**Small molecules in feces of Swiss Webster mice colonized with a five-member defined gut bacterial community**

Germ-free adult male Swiss Webster mice were colonized by gavage with a defined community of five human gut bacteria: Bacteroides thetaiotaomicron, Collinsella aerofaciens, Eubacterium rectale, Parabacteroides distasonis and Edwardsiella tarda. They were kept on standard chow for four weeks before feces were collected. Extracts were analysed by hydrophilic interaction chromatography with positive-mode mass spectrometry against a library of authentic standards.

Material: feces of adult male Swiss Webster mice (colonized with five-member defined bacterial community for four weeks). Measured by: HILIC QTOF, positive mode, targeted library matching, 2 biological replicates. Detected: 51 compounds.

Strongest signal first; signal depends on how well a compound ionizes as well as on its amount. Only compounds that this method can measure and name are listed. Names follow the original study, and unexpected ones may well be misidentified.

- Choline
- Creatinine
- N-Acetylputrescine
- Glycerophosphocholine
- Leucine or Norleucine
- Phenylalanine
- Creatine
- Betaine
- Cadaverine
- Arginine
- Lysine
- Allo-isoleucine or Isoleucine
- Glutamic acid
- N6,N6,N6-Trimethyllysine
- 1-Methylnicotinamide
- Histidine
- Methionine
- Putrescine
- Carnitine
- Acetylcholine
- Corticosterone or Reichstein's substance S
- N-Acetyllysine
- Linolenic acid
- Tryptophan
- Methylnicotinic acid
- Phenylethanolamine
- Citrulline
- Nicotinamide
- N-Methyl-aspartic acid
- Tyrosine
- Aspartic acid
- Adipic acid
- Tauroursodeoxycholic acid
- Trigonelline
- Spermine
- Cinnamic acid
- Adenine
- Lithocholic acid
- 1-Aminocyclopropane-1-carboxylic acid
- 5-Valerolactone
- Catechol
- Cortisone
- 5-Methoxyindole-3-acetic acid
- 5,6-Dihydrothymine
- Ursocholic acid
- Melatonin
- 3,5-Dimethoxyphenol
- Taurine
- Heptanoic acid
- Carnosine
- Biliverdin

Choline dominates, with creatinine second. The polyamines N-acetylputrescine, cadaverine and putrescine appear among the measured compounds. The secondary bile acid lithocholic acid is also detected.